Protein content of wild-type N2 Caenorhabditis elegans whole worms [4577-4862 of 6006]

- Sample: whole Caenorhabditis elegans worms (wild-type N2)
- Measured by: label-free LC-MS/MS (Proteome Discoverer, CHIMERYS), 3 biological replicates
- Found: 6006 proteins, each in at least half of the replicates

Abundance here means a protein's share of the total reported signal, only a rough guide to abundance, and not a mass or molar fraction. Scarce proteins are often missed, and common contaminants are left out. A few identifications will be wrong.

gene	name	amount (ppm)
bam-2	Neurexin-related protein bam-2	3.1
CELE_F36A2.9	Lipase_GDSL domain-containing protein	3.1
CELE_F42A6.6	DUF775 domain-containing protein	3.1
C01B4.6	Aldose 1-epimerase	3.1
tsp-9	Tetraspanin	3.1
R166.3	Uncharacterized protein R166.3	3.1
feh-1	Protein Fe65 homolog	3.1
tcab-1	Telomerase CAjal Body protein 1 homolog	3.1
sago-2	Piwi-like protein	3.1
CELE_F13A7.1	Major sperm protein	3.1
CELE_F35G12.7	Divalent-cation tolerance protein CutA	3.1
CELE_Y37E11AL.3	Retrotransposon gag protein	3.1
B0416.7	Uncharacterized protein B0416.7	3
clec-51	C-type LECtin	3
CELE_Y105E8A.14	E3 ubiquitin-protein ligase	3
hpo-32	Remorin_C domain-containing protein	3
trcs-2	TRansport of membrane to Cell Surface	3
CELE_Y54F10AR.2	Mitochondrial genome maintenance exonuclease 1	3
pqn-41	Polyglutamine-repeat protein pqn-41	3
CELE_Y66D12A.10	MIT_C domain-containing protein	3
ddx-35	Probable ATP-dependent RNA helicase DHX35 homolog	3
cpd-1	Carboxypeptidase D	3
clec-10	C-type LECtin	3
ttr-50	TransThyretin-Related family domain	3
CELE_T13G4.4	Hcy-binding domain-containing protein	3
CELE_K11H12.4	CUB_2 domain-containing protein	3
oxi-1	HECT-type E3 ubiquitin transferase	3
Y67D2.5	N-acetyltransferase 9-like protein	3
sop-3	Mediator of RNA polymerase II transcription subunit 1.1	3
tex-2	SMP-LTD domain-containing protein	3
oma-2	CCCH-type zinc finger protein oma-2	3
mboa-7	Membrane-bound acylglycerophosphatidylinositol O-acyltransferase mboa-7	3
CELE_Y57A10A.31	RING-type domain-containing protein	3
mob-2	Mps One Binder (Mats/MOB1) homolog	3
CELE_F25E2.3	Acyl-CoA thioesterase II	3
kin-18	Serine/threonine-protein kinase SULU	3
zipt-15	Zrt (ZRT), Irt- (IRT-) like Protein Transporter	3
vps-53	Vacuolar protein sorting-associated protein 53 homolog	3
catp-3	Cation_ATPase_N domain-containing protein	3
C54E4.5	Inositol oxygenase	3
CELE_F23F1.5	Snurportin-1	3
nmrk-1	Molybdopterin synthase catalytic subunit	3
tmem-131	Transmembrane protein 131 homolog	3
ttc-17	TeTratriCopeptide repeat domain protein related	2.9
oaz-1	Ornithine decarboxylase antizyme	2.9
ugt-28	glucuronosyltransferase	2.9
sulp-7	Anion transporter SULP-7d	2.9
mlt-3	SAM domain-containing protein	2.9
CELE_ZK742.3	Oxidored_FMN domain-containing protein	2.9
ssna-1	Sjogren's Syndrome Nuclear Autoantigen	2.9
pigv-1	GPI mannosyltransferase pigv-1	2.9
cyn-2	Peptidyl-prolyl cis-trans isomerase 2	2.9
mig-2	Rac-like GTPase	2.9
CELE_ZK1127.3	Uncharacterized protein	2.9
ark-1	Ack-related non-receptor tyrosine kinase	2.9
tmem-39	TMEM (Human TransMEMbrane protein) homolog	2.9
ttr-21	TransThyretin-Related family domain	2.9
ears-2	Probable glutamate--tRNA ligase, mitochondrial	2.9
rga-4	Rho-GAP domain-containing protein	2.9
CELE_K11G12.6	Lipase maturation factor	2.9
larp-5	HTH La-type RNA-binding domain-containing protein	2.9
CELE_F14H3.4	Uncharacterized protein	2.9
CELE_Y94H6A.7	Low molecular weight phosphotyrosine protein phosphatase	2.9
CELE_F55A11.6	GST C-terminal domain-containing protein	2.9
C34D4.4	Uncharacterized Golgi apparatus membrane protein-like protein C34D4.4	2.9
cyp-34a8	CYtochrome P450 family	2.9
scav-4	SCAVenger receptor (CD36 family) related	2.9
mrp-8	ABC transmembrane type-1 domain-containing protein	2.9
CELE_T19E7.6	SCP2_2 domain-containing protein	2.9
CELE_ZC443.1	Aldo_ket_red domain-containing protein	2.9
fcd-2	FANCD2 (Fanconi's anemia defect) ortholog	2.9
C14B1.8	FGFR1 oncogene partner 2 homolog	2.9
C04E6.11	RAP domain-containing protein	2.9
CELE_H11E01.3	Serine-rich adhesin for platelets	2.9
CELE_F32D1.7	Protein lilliputian	2.9
txt-6	Transcellular chaperone signaling (X)cross tissue	2.8
capg-2	CAP-G condensin subunit	2.8
apm-3	MHD domain-containing protein	2.8
klo-2	KLOtho (Mammalian aging-associated protein) homolog	2.8
T19C3.5	Uncharacterized protein T19C3.5	2.8
tag-340	START domain-containing protein	2.8
F13B12.1	IWS1-like protein	2.8
ppt-1	Palmitoyl-protein thioesterase 1	2.8
ergi-2	Endoplasmic Reticulum-Golgi Intermediate compartment	2.8
cyp-42a1	CYtochrome P450 family	2.8
col-97	Col_cuticle_N domain-containing protein	2.8
mec-5	MEC-5	2.8
fat-5	Delta(9)-fatty-acid desaturase fat-5	2.8
sos-1	Son of sevenless homolog	2.8
abhd-12	Lysophosphatidylserine lipase ABHD12	2.8
noca-1	Non-centrosomal microtubule array protein 1	2.8
CELE_Y53F4B.21	HEPN_LA2681 domain-containing protein	2.8
CELE_M01E5.3	RNase NYN domain-containing protein	2.8
ugt-2	glucuronosyltransferase	2.8
Y110A7A.11	Vesicle transport protein USE1	2.8
CELE_K07A1.17	Uncharacterized protein	2.8
sld-5	DNA replication complex GINS protein SLD5	2.8
CELE_T08A11.1	DEP domain-containing protein	2.8
F26E4.3	Uncharacterized peptidase C1-like protein F26E4.3	2.8
ipmk-1	Kinase	2.8
tbc-1	TBC1 domain family member 23	2.8
ccnk-1	CYCLIN domain-containing protein	2.8
CELE_F13G3.6	Glyco_trans_2-like domain-containing protein	2.8
CELE_Y62H9A.3	Candidate secreted effector protein	2.8
grl-5	Ground-like domain-containing protein	2.8
CELE_F17B5.1	Thioredoxin domain-containing protein	2.7
F44E2.4	Uncharacterized protein F44E2.4	2.7
CELE_D1005.2	UTP--glucose-1-phosphate uridylyltransferase	2.7
CELE_Y71F9B.9	Lambda-crystallin homolog	2.7
rif-1.1	RIF1 homolog	2.7
cut-3	Cuticlin-3	2.7
CELE_F53C11.5	Zf-C3H1 domain-containing protein	2.7
pacs-1	Phosphofurin Acidic Cluster Sorting protein homolog	2.7
bgal-1	Beta-galactosidase	2.7
gtf-2H2C	General transcription factor IIH subunit 2	2.7
CELE_T07F8.4	ELM2 domain-containing protein	2.7
rga-8	Rho-GAP domain-containing protein	2.7
lmd-1	LysM domain-containing protein	2.7
gtl-1	GTL-1	2.7
CELE_F54D8.6	C2H2-type domain-containing protein	2.7
mdt-6	Mediator of RNA polymerase II transcription subunit 6	2.7
hrpu-1	B30.2/SPRY domain-containing protein	2.7
hch-1	Zinc metalloproteinase nas-34	2.7
dao-4	Protein dao-4	2.7
C49F5.6	Dentin sialophosphoprotein-like	2.7
CELE_Y17G9B.5	Evolutionarily conserved signaling intermediate in Toll pathway, mitochondrial	2.7
C26F1.3	Uncharacterized protein C26F1.3	2.7
spin-4	MFS domain-containing protein	2.7
ctf-8	Chromosome Transmission Fidelity factor homolog	2.7
CELE_F13B6.3	PA14 domain-containing protein	2.7
CELE_F02H6.2	DUF4200 domain-containing protein	2.7
clc-6	CLaudin-like in Caenorhabditis	2.7
algn-9	Alpha-1,2-mannosyltransferase algn-9	2.7
B0310.1	Uncharacterized protein B0310.1	2.7
orai-1	Protein orai	2.7
panl-2	PolyA-specific ribonuclease subunit panl-2	2.7
iscu-1	NifU_N domain-containing protein	2.7
prx-11	PeRoXisome assembly factor	2.7
CELE_ZK632.14	Alba domain-containing protein	2.7
CELE_F43C9.2	Calmodulin	2.7
vps-34	Phosphatidylinositol 3-kinase catalytic subunit type 3	2.7
CELE_F35E12.6	CUB_2 domain-containing protein	2.7
oga-1	O-GlcNAc selective N-Acetyl-beta-D-glucosaminidase (O-GlcNAcase)	2.7
tag-65	SR-related CTD associated factor 6	2.7
dph-6	Diphthine--ammonia ligase	2.7
nfyc-1	Nuclear transcription factor Y subunit nfyc-1	2.6
dgk-1	Diacylglycerol kinase	2.6
pmk-3	Mitogen-activated protein kinase pmk-3	2.6
mfn-1	Mitoferrin	2.6
exos-4.1	Putative exosome complex component RRP41	2.6
CELE_H21P03.2	Non-structural maintenance of chromosomes element 4	2.6
cfap-20	Cilia- and flagella-associated protein 20	2.6
ubc-6	UBC core domain-containing protein	2.6
CELE_H05C05.2	SPK domain-containing protein	2.6
pamn-1	Probable peptidyl-glycine alpha-amidating monooxygenase pamn-1	2.6
rsf-1	Ras association domain-containing protein 1 homolog	2.6
vps-22	Vacuolar-sorting protein SNF8	2.6
CELE_F13H8.3	IU_nuc_hydro domain-containing protein	2.6
lpr-5	LiPocalin-Related protein	2.6
CELE_Y50D7A.3	phosphorylase kinase	2.6
cdc-14	Tyrosine-protein phosphatase cdc-14	2.6
CELE_F13E9.11	Transmembrane protein	2.6
algn-1	Asparagine Linked Glycosylation (ALG) homolog, Nematode	2.6
nanp-1	N-AcetylNeuraminic acid Phosphatase	2.6
tbc-3	Rab-GAP TBC domain-containing protein	2.6
tre-2	Trehalase	2.6
CELE_D2045.9	Glycosyltransferase 25 family member	2.6
CELE_H27A22.1	glutaminyl-peptide cyclotransferase	2.6
ctn-1	Alpha-CaTuliN (Catenin/vinculin related)	2.6
rpc-11	DNA-directed RNA polymerase subunit	2.6
CELE_F21A3.3	ShKT domain-containing protein	2.6
gid-1	Ubiquitin ligase complex subunit	2.6
nekl-3	Serine/threonine-protein kinase nekl-3	2.6
R08D7.4	Uncharacterized protein R08D7.4	2.6
lin-36	Protein lin-36	2.5
CELE_F01D4.5	PHD-type domain-containing protein	2.5
CELE_Y57A10A.8	SPK domain-containing protein	2.5
pnk-1	PaNtothenate Kinase	2.5
C07A9.12	Uncharacterized protein C07A9.12	2.5
imp-3	IntraMembrane Protease (IMPAS) family	2.5
dao-2	DB domain-containing protein	2.5
spe-15	Myosin motor domain-containing protein	2.5
C24A3.4	Alpha-methylacyl-CoA racemase	2.5
CELE_Y34D9A.7	PSP domain-containing protein	2.5
cyn-9	Peptidyl-prolyl cis-trans isomerase 9	2.5
chs-1	Chitin synthase chs-1	2.5
taf-12	Transcription initiation factor TFIID subunit 12	2.5
CELE_T05E7.3	WASH complex subunit strumpellin	2.5
mans-3	alpha-1,2-Mannosidase	2.5
gpa-16	Guanine nucleotide-binding protein alpha-16 subunit	2.5
CELE_Y119D3B.12	Luc7-like protein 3	2.5
sng-1	Synaptogyrin homolog 1	2.5
gcn-2	Eukaryotic translation initiation factor 2-alpha kinase gcn-2	2.5
taf-1	Transcription initiation factor TFIID subunit 1	2.5
lipl-7	Lipase	2.5
eor-1	EOR-1	2.5
CELE_F25H2.12	Methyltranfer_dom domain-containing protein	2.5
dhs-29	DeHydrogenases, Short chain	2.5
lem-4	Ankyrin repeat and LEM domain-containing protein 2 homolog	2.5
set-3	SET domain-containing protein 3	2.5
sipa-1	Rap-GAP domain-containing protein	2.5
twk-49	Ion_trans_2 domain-containing protein	2.5
nurf-1	NURF (Nucleosome remodeling factor) complex homolog	2.5
CELE_Y65B4BL.4	Dolichyl-phosphate-mannose--protein mannosyltransferase	2.5
let-504	Nkap_C domain-containing protein	2.5
CELE_T01H3.3	MFS domain-containing protein	2.4
C36C5.5	DUF19 domain-containing protein	2.4
sqst-2	ZZ-type domain-containing protein	2.4
CELE_Y82E9BR.19	F-box domain-containing protein	2.4
spin-1	MFS domain-containing protein	2.4
CELE_Y6B3B.9	C2H2-type domain-containing protein	2.4
grdn-1	Girdin homolog	2.4
top-3A	DNA topoisomerase 3	2.4
lir-1	LIR-1C protein	2.4
CELE_Y41D4A.6	Glutamyl-tRNA(Gln) amidotransferase subunit A, mitochondrial	2.4
sel-5	Serine/threonine-protein kinase sel-5	2.4
abi-1	SH3 domain-containing protein	2.4
mtre-1	Uncharacterized protein mtre-1	2.4
dhs-27	Uncharacterized oxidoreductase dhs-27	2.4
mbk-2	Dual specificity tyrosine-phosphorylation-regulated kinase mbk-2	2.4
ptrn-1	Patronin (microtubule-binding protein) homolog	2.4
CELE_Y53G8B.1	maleylacetoacetate isomerase	2.4
ugt-39	glucuronosyltransferase	2.4
nfki-1	ANK repeat-containing protein nipk-1	2.4
slc-36.1	Aa_trans domain-containing protein	2.4
sut-1	SUppressor of Tau pathology	2.4
CELE_Y67D8A.2	Phosphorylase b kinase regulatory subunit	2.4
CELE_F33E11.3	KLRAQ domain-containing protein	2.4
mog-3	Masculinisation Of Germline	2.4
CELE_F59E12.9	TFIIS-type domain-containing protein	2.4
gst-14	Glutathione S-Transferase	2.4
dpy-5	Cuticle collagen dpy-5	2.4
pgp-10	p-GlycoProtein related	2.4
cdh-4	Cadherin-4	2.4
etr-1	RRM domain-containing protein	2.4
cnt-1	Arf-GAP with ANK repeat and PH domain-containing protein cnt-1	2.4
gpr-2	G-protein regulator 2	2.4
daf-36	Cholesterol 7-desaturase	2.4
gon-14	Dimer_Tnp_hAT domain-containing protein	2.3
CELE_R11H6.4	Shugoshin_C domain-containing protein	2.3
CELE_F59A3.12	MIF4G domain-containing protein	2.3
C27F2.9	JmjC domain-containing protein	2.3
tbp-1	TATA-box-binding protein	2.3
C06A1.3	Putative serine/threonine-protein phosphatase C06A1.3	2.3
tbc-17	Rab-GAP TBC domain-containing protein	2.3
pir-2	Probable tyrosine-protein phosphatase pir-2	2.3
kle-2	Condensin-2 complex subunit kle-2	2.3
gly-13	Putative alpha-1,3-mannosyl-glycoprotein 2-beta-N-acetylglucosaminyltransferase	2.3
mip-2	Meg-3 Interacting Protein	2.3
CELE_VM106R.1	BTB domain-containing protein	2.3
acdh-8	Acyl CoA DeHydrogenase	2.3
clr-1	protein-tyrosine-phosphatase	2.3
CELE_R04F11.3	DNA polymerase delta subunit 3	2.3
ZK512.4	Signal recognition particle 9 kDa protein	2.3
kcmf-1	E3 ubiquitin-protein ligase kcmf-1	2.3
CELE_F25B4.4	ATPase domain-containing protein	2.3
CELE_F32H2.7	Coiled-coil domain-containing protein	2.3
gln-2	Probable glutamine synthetase	2.3
arrd-13	Arrestin_C domain-containing protein	2.3
CELE_Y71G12B.25	MFS domain-containing protein	2.3
C02D5.2	GILT-like protein C02D5.2	2.3
CELE_M70.3	WSN domain-containing protein	2.3
snrp-3	U1 small nuclear ribonucleoprotein C	2.3
inx-22	Innexin	2.3
enpp-1	Ectonucleotide pyrophosphatase/phosphodiesterase C27A7.1	2.3
pgl-2	P granule abnormality protein 2	2.3
C01A2.4	Charged multivesicular body protein 2b	2.3
akt-2	Serine/threonine-protein kinase akt-2	2.3
air-2	Aurora/IPL1-related protein kinase 2	2.3
cyp-44A1	Probable cytochrome P450 CYP44	2.3
ttll-5	Tubulin polyglutamylase ttll-5	2.3
CELE_Y76B12C.6	TPR_REGION domain-containing protein	2.3
him-19	High Incidence of Males (Increased X chromosome loss)	2.3
fnip-2	FolliculiN Interacting Protein	2.3
marc-6	RING-CH-type domain-containing protein	2.3
hda-2	Putative histone deacetylase 2	2.3
mrps-21	Mitochondrial Ribosomal Protein, Small	2.3
cdc-6	Cell division control protein	2.3
lipt-1	BPL/LPL catalytic domain-containing protein	2.3
nhr-46	Nuclear Hormone Receptor family	2.2
zhit-1	HIT-type domain-containing protein	2.2
rhgf-2	DH domain-containing protein	2.2
C32D5.10	Uncharacterized RING finger protein C32D5.10	2.2
tom-1	LLGL domain-containing protein	2.2
CELE_Y54F10BM.13	Protein-serine/threonine phosphatase	2.2
hum-2	Dilute domain-containing protein	2.2